RNA-binding protein EWS (Ewsr1), Mus musculus (entries 1 to 228 of 457)

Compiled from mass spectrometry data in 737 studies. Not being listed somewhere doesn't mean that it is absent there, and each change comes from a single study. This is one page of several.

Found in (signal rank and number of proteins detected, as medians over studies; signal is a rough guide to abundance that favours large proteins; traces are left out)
  inhibitory forebrain neurons; #87 of 3800 (1 study)
  MEF cells; #200 of 5100 (1 study)
  round spermatids; #220 of 6100 (2 studies, 110 to 340)
  forebrain excitatory neurons; #220 of 4700 (1 study)
  muscle stem cells; #260 of 5900 (2 studies, 250 to 260)
  cortical GFP-negative cells; #220 of 3900 (2 studies, 190 to 260)
  large intestine; #340 of 7300 (1 study)
  IMG microglial cells; #390 of 7700 (2 studies, 250 to 530)
  marginal zone B cells; #320 of 4900 (1 study)
  splenic marginal zone B cells; #320 of 4900 (1 study)
  cardiac outflow tract; #360 of 6200 (1 study)
  primary neurons; #440 of 9200 (1 study)
  cancer-associated fibroblasts; #360 of 5500 (1 study)
  pluripotent stem cells; #410 of 7000 (1 study)
  Pfa1 cells; #310 of 4100 (1 study)
  intestinal epithelial cells; #420 of 7300 (1 study)
  J774A.1 cells; #380 of 5900 (1 study)
  microglia; #390 of 6000 (9 studies, middle half 220 to 580)
  neuroblastoma tumor; #460 of 8200 (2 studies, 330 to 590)
  Hepa 1-6 cells; #410 of 6100 (2 studies, 350 to 480)
  Paneth cells (Mus musculus with Salmonella enterica); #370 of 4600 (1 study)
  leukemia stem cells; #440 of 6100 (2 studies, 280 to 600)
  activated splenocytes; #400 of 5000 (1 study)
  spleen; #460 of 6300 (12 studies, middle half 390 to 860)
  Paneth cells; #400 of 4600 (1 study)
  pancreatic cancer cells; #510 of 7100 (1 study)
  CD8+ T cells; #500 of 6500 (15 studies, middle half 380 to 830)
  BMA3.1A7 cells; #460 of 5500 (1 study)
  thymus; #550 of 7800 (3 studies, 450 to 660)
  neocortex; #450 of 5100 (1 study)
  mast cells; #520 of 6600 (1 study)
  Neuro-2a cells; #530 of 6900 (3 studies, 260 to 650)
  spleen B cells; #500 of 5900 (2 studies, 500 to 510)
  CD4+ T cells; #510 of 6100 (9 studies, middle half 390 to 730)
  immortalized bone marrow-derived macrophages; #440 of 4400 (5 studies, 340 to 2100)
  embryonic cerebral cortex; #530 of 6200 (2 studies, 280 to 780)
  splenic CD4+ T cells; #280 of 1700 (1 study)
  hepatoma cells; #630 of 8600 (1 study)
  retina; #460 of 4400 (13 studies, middle half 290 to 520)
  bone marrow pro/pre-B cells; #440 of 4200 (1 study)
  retinal progenitor cells; #480 of 4700 (1 study)
  rod photoreceptors; #230 of 1100 (1 study)
  nucleus pulposus; #470 of 4300 (1 study)
  paw skin; #600 of 6900 (2 studies, 530 to 680)
  small cell lung cancer cells; #560 of 5700 (1 study)
  preMegE bone marrow progenitors; #480 of 4200 (1 study)
  femur; #460 of 3700 (2 studies, 350 to 560)
  lineage-negative bone marrow cells; #480 of 4000 (1 study)
  blood myeloid cells; #600 of 6000 (1 study)
  hematopoietic stem cells; #310 of 1500 (3 studies, 280 to 410)
  ovary; #660 of 6900 (2 studies, 190 to 1100)
  CGR8 cells; #620 of 6000 (1 study)
  RAW264.7 cells; #560 of 4900 (5 studies, 370 to 870)
  dorsal root ganglion; #710 of 7900 (3 studies, 460 to 2800)
  neural retina; #670 of 6200 (2 studies, 510 to 820)
  gonadal adipose tissue; #680 of 6400 (1 study)
  renal proximal tubule cells; #380 of 2000 (1 study)
  pre-B cells; #470 of 3000 (2 studies, 360 to 580)
  peritoneal exudate cells; #600 of 4700 (1 study)
  head; #660 of 5800 (1 study)
  KP-1 cells; #530 of 3600 (1 study)
  mammary tumor cells; #460 of 2800 (2 studies, 280 to 650)
  cone photoreceptors; #300 of 1100 (1 study)
  neural stem cells; #570 of 4000 (3 studies, 560 to 1500)
  Hoxb8-FL cells; #460 of 2600 (1 study)
  Hoxb8 progenitor cells; #620 of 4800 (1 study)
  stomach; #790 of 7700 (3 studies, 630 to 1500)
  naive CD8+ T cells; #630 of 4700 (2 studies, 270 to 980)
  pancreatic epithelial cells; #670 of 5400 (1 study)
  spermatocytes; #780 of 7000 (1 study)
  γδT17 cells; #720 of 6100 (1 study)
  macrophages; #690 of 5500 (2 studies, 570 to 810)
  Renca cells; #280 of 920 (1 study)
  forearm bone; #750 of 6400 (1 study)
  small intestine; #730 of 6000 (2 studies, 230 to 1200)
  posterior presomitic mesoderm; #820 of 7400 (1 study)
  E0771 cells; #740 of 6000 (1 study)
  spermatogonia; #740 of 5900 (2 studies, 650 to 830)
  activated B cells; #850 of 7800 (2 studies, 530 to 1200)
  abscess interface (Mus musculus with Staphylococcus aureus); #450 of 2200 (1 study)
  cytotoxic T cells; #800 of 6600 (5 studies, 690 to 1200)
  glomeruli; #970 of 9700 (1 study)
  preCFU-E bone marrow progenitors; #660 of 4400 (1 study)
  frontal cortex; #730 of 5400 (2 studies, 280 to 1200)
  somites; #860 of 7500 (1 study)
  astrocytes; #820 of 6800 (2 studies, 540 to 1100)
  intestine; #780 of 6000 (4 studies, 280 to 2500)
  3T3-L1 adipocytes; #550 of 3000 (1 study)
  anterior presomitic mesoderm; #880 of 7500 (1 study)
  hepatocellular carcinoma tumor; #340 of 1100 (1 study)
  neural progenitor cells; #700 of 4600 (2 studies, 460 to 940)
  pancreatic islets; #780 of 5700 (6 studies, 360 to 1400)
  testis; #790 of 5900 (7 studies, 460 to 1900)
  NCU10K cells; #620 of 3600 (1 study)
  Th17 cells; #700 of 4600 (2 studies, 650 to 750)
  bone marrow-derived dendritic cells; #590 of 3200 (1 study)
  calvarial osteoblasts; #740 of 4800 (1 study)
  C2C12 cells; #830 of 6100 (2 studies, 810 to 850)
  peritoneal mast cells; #730 of 4700 (1 study)
  back skin; #650 of 3600 (1 study)
  hippocampal neurons; #950 of 7300 (2 studies, 860 to 1000)
  Hoxb8-derived macrophages; #730 of 4300 (1 study)
  brain endothelial cells; #680 of 3700 (6 studies, 570 to 2100)
  kidney abscess (Mus musculus with Staphylococcus aureus); #510 of 2100 (1 study)
  pelvis; #880 of 6100 (1 study)
  splenic red pulp macrophages; #900 of 6400 (1 study)
  gonadal white adipocytes; #990 of 7600 (1 study)
  CLU177 cells; #730 of 4100 (1 study)
  RAW264.7 cells (Mus musculus with Streptococcus suis); #610 of 2800 (1 study)
  kidney glomerulus; #1100 of 8800 (1 study)
  embryo; #870 of 5700 (1 study)
  tenocytes; #910 of 6200 (1 study)
  GT1-7 cells; #710 of 3700 (1 study)
  bone marrow inflammatory monocytes; #960 of 6700 (1 study)
  thoracic aorta; #1100 of 7900 (1 study)
  Pfa1 embryonic fibroblasts; #520 of 1900 (1 study)
  dentate gyrus granule cell layer; #740 of 3700 (1 study)
  NIH-3T3 cells; #840 of 4900 (7 studies, 270 to 1100)
  cochlea; #470 of 1500 (1 study)
  mini-oocytes; #960 of 6000 (1 study)
  spinal cord neural stem cells; #900 of 5400 (1 study)
  cortical cultures; #630 of 2700 (2 studies, 190 to 1100)
  induced regulatory T cells; #760 of 3800 (1 study)
  lung adenocarcinoma cells; #920 of 5500 (1 study)
  muscle-tendon junction; #730 of 3400 (1 study)
  blood progenitor cells; #1100 of 8300 (1 study)
  primary hepatocytes; #890 of 4900 (2 studies, 420 to 1400)
  pancreas; #1100 of 7400 (2 studies, 840 to 1400)
  spinal cord stem cell cultures; #900 of 4900 (1 study)
  EpH4 cells; #550 of 1800 (1 study)
  peritoneal macrophages; #1100 of 6800 (1 study)
  granulosa cells; #740 of 3200 (1 study)
  bEnd.3 cells; #960 of 5300 (2 studies, 660 to 1300)
  kidney medullary cells; #870 of 4200 (1 study)
  gastruloids; #960 of 5000 (1 study)
  blood basophils; #830 of 3700 (1 study)
  hepatocytes; #860 of 3900 (5 studies, 820 to 2100)
  fetal liver HSPCs; #840 of 3800 (1 study)
  natural killer cells; #940 of 4600 (1 study)
  iKras PDAC cells; #990 of 5100 (1 study)
  primary myoblasts; #990 of 5000 (2 studies, 920 to 1000)
  cultured microglia; #1200 of 7000 (1 study)
  skin; #720 of 2600 (4 studies, 520 to 820)
  AML cells; #1100 of 5600 (1 study)
  intestinal organoids; #960 of 4600 (3 studies, 610 to 1400)
  Ba/F3 cells; #1000 of 4900 (3 studies, 490 to 1300)
  MPC3 cells; #730 of 2500 (1 study)
  lung tumor; #1000 of 5000 (2 studies, 510 to 1500)
  T cells; #1000 of 5100 (4 studies, 270 to 1900)
  AML12 cells; #930 of 4100 (3 studies, 840 to 980)
  BV-2 cells; #1100 of 6000 (5 studies, 460 to 1800)
  MutuDC cells; #1200 of 6400 (1 study)
  embryonic fibroblasts; #1000 of 4800 (26 studies, middle half 670 to 1300)
  lung; #1100 of 5800 (17 studies, middle half 850 to 1700)
  ileum; #1200 of 6100 (1 study)
  distal colon; #1200 of 6000 (1 study)
  jejunum; #1000 of 4500 (4 studies, 730 to 1700)
  LSK hematopoietic stem and progenitor cells; #590 of 1500 (1 study)
  lung fibroblasts; #1300 of 7100 (1 study)
  lymph node T cells; #1300 of 7000 (1 study)
  spleen T cells; #890 of 3300 (1 study)
  embryonic stem cells; #1100 of 4900 (26 studies, middle half 840 to 1300)
  cortical neurons (Mus musculus with West Nile virus); #1100 of 4800 (1 study)
  Hoxb8-derived neutrophils; #980 of 3900 (1 study)
  spinal cord macrophages; #1400 of 8400 (1 study)
  LM3 cells; #1200 of 5800 (1 study)
  cortical projection neurons; #600 of 1400 (1 study)
  kidney cortex; #670 of 1800 (1 study)
  cortical neurons; #1100 of 4900 (9 studies, middle half 910 to 1700)
  small mesenteric artery; #540 of 1100 (1 study)
  proximal colon; #1300 of 5900 (1 study)
  dorsal root ganglion macrophages; #710 of 1900 (1 study)
  kidney; #1200 of 5100 (21 studies, middle half 880 to 1700)
  bone marrow-derived macrophages; #1100 of 4300 (12 studies, middle half 950 to 1400)
  bone marrow; #1100 of 4400 (4 studies, 340 to 1200)
  blastocyst; #1100 of 4400 (3 studies, 1000 to 1600)
  calvaria; #1100 of 4600 (1 study)
  podocytes; #1200 of 5500 (2 studies, 620 to 1900)
  cerebellum; #1100 of 4500 (10 studies, middle half 600 to 1300)
  osteoclasts; #990 of 3400 (1 study)
  tail tendon; #820 of 2300 (1 study)
  bone marrow monocytes; #1100 of 4100 (1 study)
  KPK cells; #1000 of 3700 (1 study)
  C2C12 myotubes; #1100 of 3800 (3 studies, 720 to 1300)
  cortical cultures (Mus musculus with Human alphaherpesvirus 1); #1100 of 4100 (1 study)
  cecum; #1100 of 4200 (1 study)
  saliva; #930 of 2700 (1 study)
  naive CD4+ T cells; #1000 of 3500 (4 studies, 450 to 2200)
  muscle satellite cells; #920 of 2700 (1 study)
  colon; #1100 of 3900 (9 studies, middle half 960 to 1300)
  small intestine epithelium; #1200 of 4200 (2 studies, 420 to 2000)
  glomerular endothelial cells; #1200 of 4000 (1 study)
  brainstem; #1300 of 5000 (2 studies, 880 to 1700)
  liver-recruited macrophages; #1300 of 4600 (1 study)
  olfactory bulb; #1100 of 3600 (3 studies, 140 to 1200)
  activated T cells; #880 of 2300 (1 study)
  hippocampal CA pyramidal cell layer; #1100 of 3800 (1 study)
  T-cell blasts; #1200 of 4100 (1 study)
  bone marrow neutrophils; #1200 of 4000 (3 studies, 990 to 1600)
  embryo head; #1600 of 7400 (1 study)
  colon epithelium (Mus musculus with Citrobacter rodentium); #1500 of 6300 (1 study)
  lung endothelial cells; #580 of 900 (1 study)
  mIMCD-3 cells; #1400 of 5100 (2 studies, 990 to 1800)
  fibroblasts; #1600 of 6400 (2 studies, 1300 to 1800)
  lung neutrophils; #1200 of 4000 (2 studies, 1100 to 1400)
  heart endothelial cells; #560 of 820 (1 study)
  aorta; #1200 of 4000 (4 studies, 1200 to 1800)
  glomerulus; #1400 of 5100 (4 studies, 780 to 2200)
  skin fibroblasts; #1500 of 5400 (1 study)
  subcutaneous white adipose tissue; #1600 of 6100 (3 studies, 750 to 2000)
  cortical thymic epithelial cells; #1100 of 2900 (1 study)
  sciatic nerve; #1500 of 5500 (6 studies, 990 to 2000)
  colon crypt stem cells; #810 of 1600 (1 study)
  Th2 cells; #1700 of 7200 (2 studies, 380 to 3100)
  forepaw; #1200 of 3500 (1 study)
  C2C12 myoblasts; #860 of 1700 (1 study)
  lung tumor-derived cells; #890 of 1800 (1 study)
  sublingual gland; #1300 of 3900 (1 study)
  bone marrow-derived macrophages (Mus musculus with Mycobacterium avium); #980 of 2100 (1 study)
  liver; #1500 of 4800 (82 studies, middle half 1100 to 1900)
  cortex; #1400 of 4200 (3 studies, 1300 to 2000)
  colon absorptive progenitor cells; #870 of 1600 (1 study)
  lens; #1200 of 3100 (2 studies, 970 to 1400)
  visceral adipose tissue; #1700 of 6300 (2 studies, 770 to 2700)
  CT26 cells; #1000 of 2100 (1 study)
  liver endothelial cells; #1400 of 4100 (1 study)
  colon epithelial cells; #1500 of 4700 (5 studies, 820 to 2100)
  B cells; #1700 of 6000 (3 studies, 440 to 2000)